# nme2b.1, Nucleoside diphosphate kinase, Danio rerio [Q9IAD3]

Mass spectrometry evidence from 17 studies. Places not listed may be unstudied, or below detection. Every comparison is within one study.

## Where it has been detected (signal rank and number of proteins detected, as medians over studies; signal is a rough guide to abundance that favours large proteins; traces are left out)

- PAC2 cells: rank 5 of 6400 (1 study)
- ventricle: rank 55 of 5000 (1 study)
- atrium: rank 140 of 5300 (1 study)
- embryo: rank 140 of 4600 (2 studies, 130 to 140)
- gut: rank 44 of 480 (1 study)
- larva: rank 240 of 6000 (1 study)
- liver: rank 180 of 3000 (2 studies, 120 to 240)
- testis: rank 170 of 1100 (1 study)
- eye: rank 270 of 1700 (2 studies, 250 to 300)
- gastrointestinal tract: rank 340 of 1700 (1 study)
- heart atrium: rank 330 of 830 (1 study)
- telencephalon: rank 370 of 700 (1 study)
- sperm: rank 1100 of 4700 (1 study)

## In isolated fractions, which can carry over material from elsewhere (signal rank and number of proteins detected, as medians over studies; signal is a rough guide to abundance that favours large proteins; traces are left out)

- brain, myelin: rank 43 of 480 (1 study)
- lens, nucleus: rank 100 of 1500 (1 study)
- lens, cortex: rank 150 of 1600 (1 study)
- skeletal muscle, mitochondria: rank 180 of 1100 (1 study)